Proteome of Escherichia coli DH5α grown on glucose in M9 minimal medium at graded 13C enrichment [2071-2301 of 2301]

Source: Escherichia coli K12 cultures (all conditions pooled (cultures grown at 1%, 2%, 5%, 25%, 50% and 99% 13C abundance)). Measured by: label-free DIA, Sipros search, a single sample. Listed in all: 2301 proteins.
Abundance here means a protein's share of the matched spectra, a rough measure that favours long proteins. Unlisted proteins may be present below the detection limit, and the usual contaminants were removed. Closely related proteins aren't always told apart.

bluR (HTH-type transcriptional repressor BluR) — 22 ppm
cpxP (Periplasmic protein CpxP) — 22 ppm
yedK (Abasic site processing protein YedK) — 22 ppm
yeiQ (Uncharacterized oxidoreductase YeiQ) — 22 ppm
rhtC (Threonine efflux protein) — 22 ppm
ynfB (UPF0482 protein YnfB) — 22 ppm
tatA (Sec-independent protein translocase protein TatA) — 22 ppm
yhiD (Putative magnesium transporter YhiD) — 21 ppm
clpS (ATP-dependent Clp protease adapter protein ClpS) — 21 ppm
malF (Maltose/maltodextrin transport system permease protein MalF) — 21 ppm
fhuC (Iron(3+)-hydroxamate import ATP-binding protein FhuC) — 21 ppm
fimC (Chaperone protein FimC) — 21 ppm
ydjG (NADH-specific methylglyoxal reductase) — 21 ppm
ydcJ (2-oxoadipate dioxygenase/decarboxylase) — 21 ppm
waaJ (Lipopolysaccharide 1,2-glucosyltransferase) — 21 ppm
yaiA (Uncharacterized protein YaiA) — 21 ppm
yefM (Antitoxin YefM) — 21 ppm
nhaA (Na(+)/H(+) antiporter NhaA) — 21 ppm
dcuC (Anaerobic C4-dicarboxylate transporter DcuC) — 21 ppm
wecD (dTDP-fucosamine acetyltransferase) — 21 ppm
acrD (Probable aminoglycoside efflux pump) — 21 ppm
ycaP (UPF0702 transmembrane protein YcaP) — 21 ppm
potC (Spermidine/putrescine transport system permease protein PotC) — 21 ppm
yhhZ (Uncharacterized protein YhhZ) — 21 ppm
prmC (Release factor glutamine methyltransferase) — 21 ppm
hprR (Transcriptional regulatory protein HprR) — 20 ppm
yraQ (UPF0718 protein YraQ) — 20 ppm
relB (Antitoxin RelB) — 20 ppm
ampH (D-alanyl-D-alanine-carboxypeptidase/endopeptidase AmpH) — 20 ppm
fepD (Ferric enterobactin transport system permease protein FepD) — 20 ppm
fumB (Fumarate hydratase class I, anaerobic) — 20 ppm
aat (Leucyl/phenylalanyl-tRNA--protein transferase) — 20 ppm
yeiB (Uncharacterized protein YeiB) — 20 ppm
ygaC (Uncharacterized protein YgaC) — 20 ppm
mutT (8-oxo-dGTP diphosphatase) — 20 ppm
ade (Adenine deaminase) — 20 ppm
oppF (Oligopeptide transport ATP-binding protein OppF) — 20 ppm
puuD (Gamma-glutamyl-gamma-aminobutyrate hydrolase PuuD) — 20 ppm
mocA (Molybdenum cofactor cytidylyltransferase) — 20 ppm
recJ (Single-stranded-DNA-specific exonuclease RecJ) — 20 ppm
btuF (Vitamin B12-binding protein) — 20 ppm
ratA (Ribosome association toxin RatA) — 19 ppm
yihM (Uncharacterized protein YihM) — 19 ppm
ynfC (UPF0257 lipoprotein YnfC) — 19 ppm
acrR (HTH-type transcriptional regulator AcrR) — 19 ppm
menA (1,4-dihydroxy-2-naphthoate octaprenyltransferase) — 19 ppm
yicN (Uncharacterized protein YicN) — 19 ppm
yecF (Uncharacterized protein YecF) — 19 ppm
fliC (Flagellin) — 19 ppm
yghW (Uncharacterized protein YghW) — 19 ppm
yqhC (HTH-type transcriptional regulator YqhC) — 19 ppm
yehY (Glycine betaine uptake system permease protein YehY) — 18 ppm
sbmA (Peptide antibiotic transporter SbmA) — 18 ppm
yqhA (UPF0114 protein YqhA) — 18 ppm
nudB (Dihydroneopterin triphosphate diphosphatase) — 18 ppm
btsS (Sensor histidine kinase BtsS) — 18 ppm
mcbR (HTH-type transcriptional regulator McbR) — 18 ppm
qseC (Sensor protein QseC) — 18 ppm
adiA (Biodegradative arginine decarboxylase) — 18 ppm
narZ (Respiratory nitrate reductase 2 alpha chain) — 18 ppm
xylR (Xylose operon regulatory protein) — 18 ppm
proY (Proline-specific permease ProY) — 18 ppm
intA (Prophage integrase IntA) — 18 ppm
yedJ (Uncharacterized protein YedJ) — 18 ppm
menE (2-succinylbenzoate--CoA ligase) — 18 ppm
yfiL (Uncharacterized protein YfiL) — 17 ppm
agaV (N-acetylgalactosamine-specific phosphotransferase enzyme IIB component 2) — 17 ppm
actP (Cation/acetate symporter ActP) — 17 ppm
yibA (Protein YibA) — 17 ppm
murR (HTH-type transcriptional regulator MurR) — 17 ppm
racR (DNA-binding transcriptional repressor RacR) — 17 ppm
ynjA (Uncharacterized protein YnjA) — 17 ppm
yfcL (Uncharacterized protein YfcL) — 17 ppm
yheT (Putative esterase YheT) — 17 ppm
yijO (Uncharacterized HTH-type transcriptional regulator YijO) — 17 ppm
uraA (Uracil permease) — 17 ppm
dppC (Dipeptide transport system permease protein DppC) — 17 ppm
iscA (Iron-binding protein IscA) — 17 ppm
cspG (Cold shock-like protein CspG) — 17 ppm
ybaP (Uncharacterized protein YbaP) — 17 ppm
sdaC (Serine transporter SdaC) — 17 ppm
uhpB (Signal transduction histidine-protein kinase/phosphatase UhpB) — 15 ppm
bhsA (Multiple stress resistance protein BhsA) — 15 ppm
tusD (Sulfurtransferase TusD) — 15 ppm
rppH (RNA pyrophosphohydrolase) — 15 ppm
hisM (Histidine/lysine/arginine/ornithine transport system permease protein HisM) — 15 ppm
ubiT (Ubiquinone biosynthesis accessory factor UbiT) — 15 ppm
hypD (Hydrogenase maturation factor HypD) — 15 ppm
fecI (Ferric citrate uptake sigma factor FecI) — 15 ppm
folM (Dihydromonapterin reductase) — 15 ppm
ynfM (Inner membrane transport protein YnfM) — 15 ppm
acpH (Acyl carrier protein phosphodiesterase) — 15 ppm
feoC (Probable [Fe-S]-dependent transcriptional repressor FeoC) — 15 ppm
dctR (HTH-type transcriptional regulator DctR) — 15 ppm
ccmE (Cytochrome c-type biogenesis protein CcmE) — 15 ppm
chaA (Sodium-potassium/proton antiporter ChaA) — 15 ppm
menH (2-succinyl-6-hydroxy-2,4-cyclohexadiene-1-carboxylate synthase) — 15 ppm
yehS (Uncharacterized protein YehS) — 15 ppm
modB (Molybdenum transport system permease protein ModB) — 15 ppm
ynfL (Uncharacterized HTH-type transcriptional regulator YnfL) — 15 ppm
yehW (Glycine betaine uptake system permease protein YehW) — 15 ppm
ykfC (Protein YkfC) — 14 ppm
ydfI (Uncharacterized oxidoreductase YdfI) — 14 ppm
ychJ (UPF0225 protein YchJ) — 14 ppm
rsxE (Ion-translocating oxidoreductase complex subunit E) — 14 ppm
rnm (5'-3' exoribonuclease Rnm) — 14 ppm
yneJ (Uncharacterized HTH-type transcriptional regulator YneJ) — 14 ppm
ybbJ (Inner membrane protein YbbJ) — 14 ppm
oppB (Oligopeptide transport system permease protein OppB) — 14 ppm
yniB (Uncharacterized protein YniB) — 14 ppm
kefF (Glutathione-regulated potassium-efflux system ancillary protein KefF) — 14 ppm
rcnR (Transcriptional repressor RcnR) — 14 ppm
ruvC (Crossover junction endodeoxyribonuclease RuvC) — 14 ppm
dtpA (Dipeptide and tripeptide permease A) — 13 ppm
dinG (ATP-dependent DNA helicase DinG) — 13 ppm
garK (Glycerate 2-kinase) — 13 ppm
ydcT (Uncharacterized ABC transporter ATP-binding protein YdcT) — 13 ppm
punR (HTH-type transcriptional regulator PunR) — 13 ppm
fsaB (Fructose-6-phosphate aldolase 2) — 13 ppm
yfeH (Putative symporter YfeH) — 13 ppm
xylA (Xylose isomerase) — 13 ppm
kefB (Glutathione-regulated potassium-efflux system protein KefB) — 13 ppm
treB (PTS system trehalose-specific EIIBC component) — 13 ppm
moaA (GTP 3',8-cyclase) — 13 ppm
yffS (Uncharacterized protein YffS) — 13 ppm
slmA (Nucleoid occlusion factor SlmA) — 13 ppm
yjjI (Uncharacterized protein YjjI) — 12 ppm
alkB (Alpha-ketoglutarate-dependent dioxygenase AlkB) — 12 ppm
ubiJ (Ubiquinone biosynthesis accessory factor UbiJ) — 12 ppm
yjcO (Sel1-repeat-containing protein YjcO) — 12 ppm
dsbE (Thiol:disulfide interchange protein DsbE) — 12 ppm
gabP (Gamma-aminobutyric acid permease) — 12 ppm
yoaC (Uncharacterized protein YoaC) — 12 ppm
malT (HTH-type transcriptional regulator MalT) — 12 ppm
yejE (Inner membrane ABC transporter permease protein YejE) — 12 ppm
ftsP (Cell division protein FtsP) — 12 ppm
ynjD (Uncharacterized ABC transporter ATP-binding protein YnjD) — 12 ppm
ygaV (HTH-type transcriptional regulator YgaV) — 12 ppm
grxA (Glutaredoxin 1) — 12 ppm
norW (Nitric oxide reductase FlRd-NAD(+) reductase) — 12 ppm
rspR (HTH-type transcriptional repressor RspR) — 11 ppm
hmp (Flavohemoprotein) — 11 ppm
yafO (mRNA interferase toxin YafO) — 11 ppm
narG (Respiratory nitrate reductase 1 alpha chain) — 11 ppm
fimD (Outer membrane usher protein FimD) — 11 ppm
ecpC (Probable outer membrane usher protein EcpC) — 11 ppm
hycC (Formate hydrogenlyase subunit 3) — 11 ppm
xylF (D-xylose-binding periplasmic protein) — 11 ppm
torR (TorCAD operon transcriptional regulatory protein TorR) — 11 ppm
zupT (Zinc transporter ZupT) — 11 ppm
nrdG (Anaerobic ribonucleoside-triphosphate reductase-activating protein) — 11 ppm
chbF (6-phospho-beta-glucosidase) — 11 ppm
eutQ (Acetate kinase EutQ) — 11 ppm
tauA (Taurine-binding periplasmic protein) — 11 ppm
ydcY (Uncharacterized protein YdcY) — 11 ppm
uidA (Beta-glucuronidase) — 11 ppm
hemA (Glutamyl-tRNA reductase) — 10 ppm
cusF (Cation efflux system protein CusF) — 10 ppm
mazE (Antitoxin MazE) — 10 ppm
pstC (Phosphate transport system permease protein PstC) — 10 ppm
hcaD (3-phenylpropionate/cinnamic acid dioxygenase ferredoxin--NAD(+) reductase component) — 10 ppm
thrP (Threonine/serine transporter ThrP) — 10 ppm
yjbH (Uncharacterized lipoprotein YjbH) — 10 ppm
sbcD (Nuclease SbcCD subunit D) — 10 ppm
pspB (Phage shock protein B) — 10 ppm
ydcH (Uncharacterized protein YdcH) — 10 ppm
kdgT (2-keto-3-deoxygluconate permease) — 10 ppm
yfhG (Uncharacterized protein YfhG) — 10 ppm
cheY (Chemotaxis protein CheY) — 10 ppm
yodC (Uncharacterized protein YodC) — 9.3 ppm
yidB (Uncharacterized protein YidB) — 9.3 ppm
csgF (Curli production assembly/transport component CsgF) — 9.3 ppm
yhhJ (Inner membrane transport permease YhhJ) — 9.3 ppm
fxsA (UPF0716 protein FxsA) — 9.3 ppm
gsiD (Glutathione transport system permease protein GsiD) — 9.3 ppm
potH (Putrescine transport system permease protein PotH) — 9.3 ppm
dmlR (HTH-type transcriptional regulator DmlR) — 9.3 ppm
ascB (6-phospho-beta-glucosidase AscB) — 9.3 ppm
narJ (Nitrate reductase molybdenum cofactor assembly chaperone NarJ) — 9.3 ppm
ccmH (Cytochrome c-type biogenesis protein CcmH) — 9.3 ppm
dgoK (2-dehydro-3-deoxygalactonokinase) — 9.3 ppm
nirD (Nitrite reductase (NADH) small subunit) — 9.3 ppm
ydiE (Uncharacterized protein YdiE) — 9.3 ppm
mqsR (mRNA interferase toxin MqsR) — 9.3 ppm
xseB (Exodeoxyribonuclease 7 small subunit) — 9.3 ppm
amiB (N-acetylmuramoyl-L-alanine amidase AmiB) — 9.3 ppm
thiG (Thiazole synthase) — 9.3 ppm
yqiB (Uncharacterized protein YqiB) — 9.3 ppm
plaP (Low-affinity putrescine importer PlaP) — 8.3 ppm
borD (Prophage lipoprotein Bor homolog) — 8.3 ppm
yjcH (Inner membrane protein YjcH) — 8.3 ppm
yneE (Voltage-dependent anion channel-forming protein YneE) — 8.3 ppm
yafN (Antitoxin YafN) — 8.3 ppm
ynaE (Uncharacterized protein YnaE) — 8.3 ppm
sseB (Protein SseB) — 7.2 ppm
mngA (PTS system 2-O-alpha-mannosyl-D-glycerate-specific EIIABC component) — 7.2 ppm
yhaV (Ribonuclease toxin YhaV) — 7.2 ppm
yjeH (L-methionine/branched-chain amino acid exporter YjeH) — 7.2 ppm
yihY (UPF0761 membrane protein YihY) — 7.2 ppm
hyfG (Hydrogenase-4 component G) — 7.2 ppm
astA (Arginine N-succinyltransferase) — 7.2 ppm
tdcD (Propionate kinase) — 7.2 ppm
rtcA (RNA 3'-terminal phosphate cyclase) — 7.2 ppm
yhbP (UPF0306 protein YhbP) — 7.2 ppm
pspE (Thiosulfate sulfurtransferase PspE) — 7.2 ppm
srlB (PTS system glucitol/sorbitol-specific EIIA component) — 6.2 ppm
mdtM (Multidrug resistance protein MdtM) — 6.2 ppm
fsr (Fosmidomycin resistance protein) — 6.2 ppm
ulaB (Ascorbate-specific PTS system EIIB component) — 6.2 ppm
ybiJ (Uncharacterized protein YbiJ) — 6.2 ppm
yqjC (Protein YqjC) — 6.2 ppm
fucA (L-fuculose phosphate aldolase) — 6.2 ppm
yejL (UPF0352 protein YejL) — 6.2 ppm
hyaA (Hydrogenase-1 small chain) — 6.2 ppm
lplT (Lysophospholipid transporter LplT) — 6.2 ppm
kdpB (Potassium-transporting ATPase ATP-binding subunit) — 6.2 ppm
yiaU (Uncharacterized HTH-type transcriptional regulator YiaU) — 6.2 ppm
dgcN (Diguanylate cyclase DgcN) — 5.2 ppm
ygiQ (UPF0313 protein YgiQ) — 5.2 ppm
glpC (Anaerobic glycerol-3-phosphate dehydrogenase subunit C) — 5.2 ppm
wcaJ (UDP-glucose:undecaprenyl-phosphate glucose-1-phosphate transferase) — 5.2 ppm
yicS (Uncharacterized protein YicS) — 5.2 ppm
rnlA (mRNA endoribonuclease toxin LS) — 4.1 ppm
lsrG ((4S)-4-hydroxy-5-phosphonooxypentane-2,3-dione isomerase) — 4.1 ppm
ytiA (Uncharacterized protein YtiA) — 4.1 ppm
cpdB (2',3'-cyclic-nucleotide 2'-phosphodiesterase/3'-nucleotidase) — 4.1 ppm
xerD (Tyrosine recombinase XerD) — 4.1 ppm
ssuD (Alkanesulfonate monooxygenase) — 4.1 ppm
ccmC (Heme exporter protein C) — 4.1 ppm
melR (Melibiose operon regulatory protein) — 3.1 ppm
yieH (6-phosphogluconate phosphatase) — 3.1 ppm